## Glrx5 (Glutaredoxin-related protein 5, mitochondrial), Mus musculus (entries 1 to 180 of 360)

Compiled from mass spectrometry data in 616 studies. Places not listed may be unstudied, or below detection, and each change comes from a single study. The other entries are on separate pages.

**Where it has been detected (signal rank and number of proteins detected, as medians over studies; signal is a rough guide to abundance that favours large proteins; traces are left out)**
- pancreatic cancer cells  #620 of 7100 (1 study)
- orthotopic ovarian tumor  #230 of 930 (1 study)
- hepatoma cells  #720 of 8600 (1 study)
- intestinal epithelial cells  #710 of 7300 (1 study)
- right ventricle  #610 of 4900 (3 studies, 600 to 930)
- mast cells  #710 of 6600 (1 study)
- Renca cells  #280 of 920 (1 study)
- fetal liver HSPCs  #570 of 3800 (1 study)
- oocytes  #440 of 2000 (7 studies, 58 to 1200)
- left ventricle  #680 of 4800 (5 studies, 550 to 1000)
- E0771 cells  #780 of 6000 (1 study)
- metaphase II oocytes  #420 of 1600 (1 study)
- astrocytes  #880 of 6800 (2 studies, 810 to 950)
- Hepa 1-6 cells  #860 of 6100 (2 studies, 220 to 1500)
- hepatocytes  #900 of 6600 (3 studies, 130 to 2800)
- BMA3.1A7 cells  #830 of 5500 (1 study)
- embryonic cerebral cortex  #880 of 6200 (2 studies, 540 to 1200)
- 8-cell embryo  #490 of 1900 (4 studies, 430 to 1700)
- gonadal white adipocytes  #1000 of 7600 (1 study)
- Y1 cells  #700 of 3400 (1 study)
- neuroblastoma tumor  #1100 of 8200 (2 studies, 970 to 1300)
- brown adipose tissue  #850 of 4600 (9 studies, middle half 640 to 1300)
- intestinal crypts  #820 of 4100 (1 study)
- 1-cell embryo  #610 of 2000 (2 studies, 400 to 810)
- morula  #690 of 2400 (4 studies, 290 to 1600)
- cardiomyocytes  #830 of 3400 (4 studies, 310 to 1000)
- liver-recruited macrophages  #970 of 4600 (1 study)
- osteoclasts  #850 of 3400 (1 study)
- pancreatic cancer organoids  #1000 of 5100 (1 study)
- heart  #890 of 3600 (33 studies, middle half 580 to 1100)
- Hoxb8 progenitor cells  #1000 of 4800 (1 study)
- full-grown oocytes  #860 of 3200 (2 studies, 730 to 990)
- glomerulus  #1200 of 6300 (3 studies, 1100 to 2900)
- bone marrow  #1200 of 5700 (2 studies, 1100 to 1200)
- soleus muscle  #820 of 2700 (7 studies, 420 to 1900)
- 2-cell embryo  #670 of 1800 (2 studies, 360 to 990)
- heart infarct border zone  #840 of 2900 (1 study)
- Purkinje cells  #810 of 2600 (1 study)
- peritoneal macrophages  #1300 of 6800 (1 study)
- mini-oocytes  #1200 of 6000 (1 study)
- Neuro-2a cells  #1100 of 5200 (4 studies, 550 to 2600)
- adipose tissue  #1300 of 6500 (1 study)
- colon absorptive progenitor cells  #660 of 1600 (1 study)
- intestine  #1400 of 7600 (3 studies, 840 to 2000)
- TtT/GF cells  #720 of 2000 (1 study)
- hematopoietic progenitor cells  #1300 of 6600 (1 study)
- spleen  #1300 of 6600 (11 studies, middle half 1000 to 2200)
- colon enterocytes  #640 of 1500 (1 study)
- brain endothelial cells  #1200 of 4900 (4 studies, 890 to 5000)
- preCFU-E bone marrow progenitors  #1100 of 4400 (1 study)
- liver  #1200 of 4800 (86 studies, middle half 840 to 1800)
- NCU10K cells  #1000 of 3600 (1 study)
- small cell lung cancer cells  #1300 of 5700 (1 study)
- blastocyst  #1100 of 4200 (5 studies, 640 to 3100)
- calvarial osteoblasts  #1200 of 4800 (1 study)
- LSK hematopoietic stem and progenitor cells  #670 of 1500 (1 study)
- colon crypt stem cells  #690 of 1600 (1 study)
- 4-cell embryo  #740 of 1700 (4 studies, 450 to 1300)
- GT1-7 cells  #1100 of 3700 (1 study)
- left atrium  #1300 of 5500 (1 study)
- C2C12 myotubes  #1100 of 3700 (4 studies, 340 to 1700)
- heart left ventricle  #940 of 2500 (6 studies, 720 to 2600)
- 3T3-L1 adipocytes  #1000 of 3000 (1 study)
- right atrium  #1400 of 5500 (1 study)
- macrophages  #1400 of 5500 (2 studies, 1300 to 1500)
- intestinal organoids  #1300 of 4600 (3 studies, 1100 to 1500)
- colon epithelium (Mus musculus with Citrobacter rodentium)  #1600 of 6300 (1 study)
- cerebral cortex  #1600 of 6300 (9 studies, middle half 1400 to 2100)
- kidney  #1400 of 4800 (24 studies, middle half 1300 to 1900)
- kidney cortex  #830 of 1700 (2 studies, 810 to 850)
- skeletal muscle fibers  #870 of 1800 (1 study)
- BV-2 cells  #1600 of 6000 (5 studies, 460 to 2300)
- cecum  #1300 of 4200 (1 study)
- hypothalamus  #1400 of 4700 (4 studies, 940 to 3000)
- Pfa1 cells  #1300 of 4100 (1 study)
- colon secretory progenitor cells  #700 of 1100 (1 study)
- primary hepatocytes  #1500 of 4900 (2 studies, 140 to 2800)
- kidney medullary cells  #1400 of 4200 (1 study)
- pancreatic islets  #1600 of 5700 (6 studies, 660 to 4400)
- colon epithelial cells  #1400 of 4700 (5 studies, 660 to 2800)
- MutuDC cells  #1700 of 6400 (1 study)
- mixed forebrain culture  #1200 of 3300 (1 study)
- abscess interface (Mus musculus with Staphylococcus aureus)  #1000 of 2200 (1 study)
- C2C12 myoblasts  #890 of 1700 (1 study)
- nucleus accumbens  #940 of 1900 (3 studies, 900 to 1100)
- skeletal muscle  #1200 of 3300 (13 studies, middle half 920 to 1400)
- epididymal white adipose tissue  #1500 of 4800 (5 studies, 1200 to 2000)
- primary myoblasts  #1600 of 5000 (2 studies, 990 to 2100)
- oocytes and preimplantation embryos  #1100 of 2600 (1 study)
- lens  #1200 of 3200 (1 study)
- quadriceps muscle  #1200 of 3100 (3 studies, 1000 to 1400)
- prostate  #1200 of 3100 (2 studies, 990 to 1500)
- striatum  #1700 of 5700 (7 studies, 1300 to 3400)
- jejunum  #1800 of 6700 (2 studies, 1700 to 2000)
- retina  #1500 of 4800 (5 studies, 1400 to 2000)
- diaphragm  #1800 of 6100 (1 study)
- spinal cord  #1700 of 5400 (2 studies, 1200 to 2100)
- rectus femoris muscle  #1200 of 2700 (1 study)
- circle of Willis  #1500 of 4000 (1 study)
- embryo  #1700 of 5400 (2 studies, 1200 to 2200)
- cortex  #1500 of 4200 (3 studies, 1200 to 2100)
- pancreatic beta cells  #1200 of 2700 (2 studies, 420 to 2000)
- flexor digitorum brevis muscle  #950 of 1700 (1 study)
- muscle  #1400 of 3500 (2 studies)
- cochlea  #850 of 1300 (1 study)
- mIMCD-3 cells  #1700 of 5100 (2 studies, 1600 to 1800)
- neural stem cells  #1900 of 6500 (2 studies, 1300 to 2500)
- cerebellum  #1900 of 6300 (6 studies, 1300 to 3300)
- retinal progenitor cells  #1700 of 4700 (1 study)
- γδT17 cells  #1900 of 6100 (1 study)
- small intestine  #2000 of 6900 (1 study)
- spinal cord stem cell cultures  #2200 of 7700 (1 study)
- preMegE bone marrow progenitors  #1600 of 4200 (1 study)
- Pfa1 embryonic fibroblasts  #1100 of 1900 (1 study)
- bone marrow inflammatory monocytes  #2100 of 6700 (1 study)
- IMG microglial cells  #2200 of 7700 (2 studies, 1600 to 2900)
- MII oocytes  #1800 of 5200 (2 studies, 1000 to 2700)
- gastrocnemius muscle  #1600 of 4100 (3 studies, 1200 to 2000)
- sperm  #1700 of 4200 (3 studies, 720 to 2900)
- colon  #1600 of 3900 (7 studies, 910 to 4400)
- germinal vesicle oocytes  #1600 of 3800 (2 studies, 560 to 2600)
- Ba/F3 cells  #1700 of 4300 (2 studies, 1400 to 2000)
- CD8+ T cells  #2100 of 6700 (11 studies, middle half 1300 to 2800)
- bone marrow-derived dendritic cells  #1300 of 2600 (1 study)
- iKras PDAC cells  #1800 of 5100 (1 study)
- pulmonary artery smooth muscle cells  #1200 of 2200 (1 study)
- cardiac outflow tract  #2000 of 6200 (1 study)
- RAW264.7 cells  #1900 of 5100 (4 studies, 1300 to 3300)
- cortical neurons  #1900 of 5200 (6 studies, 880 to 3500)
- splenic red pulp macrophages  #2100 of 6400 (1 study)
- muscle satellite cells  #1400 of 2700 (1 study)
- KPK cells  #1600 of 3700 (1 study)
- bEnd.3 cells  #1900 of 5300 (2 studies, 850 to 3000)
- brain  #2000 of 5500 (34 studies, middle half 1300 to 2600)
- KP-1 cells  #1600 of 3600 (1 study)
- femur  #2100 of 6200 (1 study)
- naive CD4+ T cells  #1500 of 3100 (1 study)
- forearm bone  #2200 of 6400 (1 study)
- forepaw  #1100 of 1800 (1 study)
- olfactory bulb  #1900 of 4800 (2 studies, 1600 to 2200)
- hippocampus  #1800 of 4400 (33 studies, middle half 1300 to 2200)
- pelvis  #2100 of 6100 (1 study)
- blood basophils  #1700 of 3700 (1 study)
- Paneth cells  #1900 of 4600 (1 study)
- cortical cultures  #1800 of 4200 (1 study)
- T cells  #2300 of 6800 (2 studies, 2100 to 2600)
- embryonic fibroblasts  #2300 of 6400 (21 studies, middle half 1300 to 3200)
- frontal cortex  #2100 of 5400 (2 studies, 2000 to 2200)
- bone marrow-derived dendritic cells (Mus musculus with Murine coronavirus)  #1400 of 2600 (1 study)
- cortical cultures (Mus musculus with Human alphaherpesvirus 1)  #1800 of 4100 (1 study)
- stomach  #2500 of 7700 (3 studies, 1600 to 3700)
- immortalized bone marrow-derived macrophages  #1800 of 3900 (4 studies, 1700 to 2000)
- cortico-hippocampal neurons  #1800 of 3800 (1 study)
- muscle-tendon junction  #1700 of 3400 (1 study)
- MPC3 cells  #1500 of 2500 (1 study)
- primary neurons  #2800 of 9200 (1 study)
- bone marrow monocytes  #1900 of 4100 (1 study)
- ventral tegmental area  #1700 of 3200 (1 study)
- bone marrow-derived macrophages  #2100 of 5100 (9 studies, middle half 1800 to 2700)
- triceps brachii muscle  #1300 of 2000 (1 study)
- ovary  #2500 of 6900 (2 studies, 1200 to 3700)
- neural retina  #2300 of 6200 (2 studies, 2300 to 2400)
- hippocampal CA pyramidal cell layer  #1800 of 3800 (1 study)
- subcutaneous white adipose tissue  #2300 of 6100 (3 studies, 900 to 3200)
- reticulocytes  #1400 of 2000 (1 study)
- cardiac endothelial cells  #1400 of 2100 (1 study)
- submandibular gland  #1900 of 3900 (1 study)
- extensor digitorum longus muscle  #1800 of 3400 (2 studies, 810 to 2700)
- reprogrammed hepatocytes  #1900 of 3800 (1 study)
- somites  #2700 of 7500 (1 study)
- posterior presomitic mesoderm  #2700 of 7400 (1 study)
- kidney abscess (Mus musculus with Staphylococcus aureus)  #1400 of 2100 (1 study)
- late 2-cell embryo  #2300 of 5200 (2 studies, 1000 to 3500)
- anterior presomitic mesoderm  #2700 of 7500 (1 study)
- cortical GFP-negative cells  #1800 of 3200 (1 study)
- microglia  #2500 of 6100 (6 studies, 1400 to 4100)
- skin fibroblasts  #2300 of 5400 (1 study)
- kidney glomerulus  #3000 of 8800 (1 study)
- muscle stem cells  #2700 of 6900 (1 study)
- blood progenitor cells  #2900 of 8300 (1 study)